TRAPPC5, Trafficking protein particle complex subunit 5, Bos taurus [F1MSD6]

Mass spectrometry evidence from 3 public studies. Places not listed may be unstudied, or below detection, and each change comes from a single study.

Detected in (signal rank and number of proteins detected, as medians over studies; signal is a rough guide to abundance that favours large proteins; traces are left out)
MDBK cells — rank 2000 of 3100 (1 study)
MDBK cells (Bos taurus with Caprine alphaherpesvirus 1) — rank 2100 of 3100 (1 study)
kidney — rank 3000 of 5200 (1 study)

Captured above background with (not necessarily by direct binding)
anti-alpha4s pull-down vs OX8 control antibody pull-down — immunoprecipitates from bovine testis — 8.9x (n=4)